## Mus musculus Lpcat2b Lysophosphatidylcholine acyltransferase 2B

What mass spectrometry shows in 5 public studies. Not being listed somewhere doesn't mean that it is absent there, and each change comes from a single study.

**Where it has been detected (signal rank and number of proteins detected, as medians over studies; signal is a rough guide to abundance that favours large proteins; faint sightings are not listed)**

sperm	rank 2000 of 4200 (3 studies, 1400 to 2600)
testis	rank 4300 of 8400 (1 study)

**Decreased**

Mov10l1 conditional knockout vs littermate control — testes of adult mice — quantified only in Control (n=5)